**Proteins preserved in archaeological human dental calculus from Eurasian steppe sites**

Dental calculus is dental plaque that mineralized during life. It traps proteins from oral bacteria, from the host's saliva and immune cells, and sometimes from food. This material came from Bronze Age and earlier individuals from the Eurasian steppe, including Botai. It was analysed by shotgun proteomics to look for dietary proteins such as milk proteins, which would indicate dairying.

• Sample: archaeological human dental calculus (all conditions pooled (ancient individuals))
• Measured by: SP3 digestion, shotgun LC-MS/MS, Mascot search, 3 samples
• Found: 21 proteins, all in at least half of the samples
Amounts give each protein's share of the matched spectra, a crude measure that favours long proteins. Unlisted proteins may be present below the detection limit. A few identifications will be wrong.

gene	protein_name	organism	share (%)	seen_in
SERPINA1	Alpha-1-antitrypsin	Homo sapiens	2.9	2/3
MPO	Myeloperoxidase	Homo sapiens	2.6	2/3
ACTG1	Actin, cytoplasmic 2	Homo sapiens	1.9	3/3
COL1A1	Collagen alpha-1(I) chain	Homo sapiens	1.7	3/3
S100A9	Protein S100-A9	Homo sapiens	1.3	2/3
SERPINC1	Antithrombin-III	Homo sapiens	1.3	2/3
ALB	Albumin	Homo sapiens	1.2	2/3
KRT6A	Keratin, type II cytoskeletal 6A	Homo sapiens	1.2	3/3
tuf	Elongation factor Tu	Lautropia dentalis	1.2	2/3
PIP	Prolactin-inducible protein	Homo sapiens	1.1	2/3
ATP5F1B	ATP synthase F(1) complex subunit beta, mitochondrial	Homo sapiens	1	3/3
LTF	Lactotransferrin	Homo sapiens	0.81	2/3
LYZ	Lysozyme C	Homo sapiens	0.81	2/3
CTSG	Cathepsin G	Homo sapiens	0.78	2/3
tuf	Elongation factor Tu	Arachnia propionica	0.72	2/3
COL1A2	Collagen alpha-2(I) chain	Homo sapiens	0.62	2/3
P0DOX2	Immunoglobulin alpha-2 heavy chain	Homo sapiens	0.52	2/3
KRT16	Keratin, type I cytoskeletal 16	Homo sapiens	0.51	2/3
atpA	ATP synthase subunit alpha	Neisseria gonorrhoeae	0.5	2/3
SERPINA3	Alpha-1-antichymotrypsin	Homo sapiens	0.48	2/3
IGHM	Immunoglobulin heavy constant mu	Homo sapiens	0.39	2/3

Many of the prominent human proteins come from neutrophils and saliva, including myeloperoxidase, S100-A9, cathepsin G, lysozyme, lactotransferrin and prolactin-inducible protein, as is usual for calculus. Bacterial elongation factor Tu and ATP synthase subunit alpha come from oral taxa such as Actinomyces and Arachnia, while the ATP synthase beta subunit is human mitochondrial. Type I collagen may come from the underlying tooth or surrounding bone rather than from the plaque itself.